# Pseudomonas putida PP_2355 (Response regulator) [Q88KD5]

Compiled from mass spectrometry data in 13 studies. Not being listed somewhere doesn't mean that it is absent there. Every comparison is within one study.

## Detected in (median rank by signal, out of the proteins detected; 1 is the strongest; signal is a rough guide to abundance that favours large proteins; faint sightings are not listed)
- cultured cells  rank 750 of 2000 (13 studies, middle half 710 to 1000)

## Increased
- Pseudomonas putida KT2440 cells in early exponential growth; 0.2 mM NaF vs no NaF in crcB deletion: 2.3-fold (n=3)

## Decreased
- Pseudomonas putida KT2440 wild-type strain cultures; acetate vs glucose as carbon source: 2.3-fold (n=3)
- Pseudomonas putida KT2440 wild-type cells carrying plasmid pTE518; 1 g/L isoprenol vs glucose: 2.1-fold (n=2)
- Pseudomonas putida KT2440 wild-type cells carrying plasmid pTE518; 2 g/L isoprenol vs glucose: 2.2-fold (n=2)

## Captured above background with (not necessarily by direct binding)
- Pseudomonas putida KT2440 cells labeled in situ and enriched on streptavidin; PQQ2 probe vs native PQQ: 3.2-fold (n=4)
- Pseudomonas putida KT2440 cells labeled in situ and enriched on streptavidin; PQQ4 probe vs native PQQ: 2.5-fold (n=4)